**6-Aminocaproic acid**

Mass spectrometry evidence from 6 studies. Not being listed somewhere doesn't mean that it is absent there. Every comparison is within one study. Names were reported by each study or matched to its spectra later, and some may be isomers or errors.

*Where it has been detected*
* mother bulb (Corydalis yanhusuo); 1 study
* son bulb (Corydalis yanhusuo); 1 study
* fruit (Eriobotrya japonica); 1 study
* feces (Homo sapiens); 1 study
* tumor-associated myeloid cells (Mus musculus); 1 study
* blood plasma (Mus musculus); 1 study
* kidney (Mus musculus); 1 study

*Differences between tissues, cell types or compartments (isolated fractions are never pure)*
* Corydalis yanhusuo; son bulb vs mother bulb, expansion period: 2.3× higher (n=3)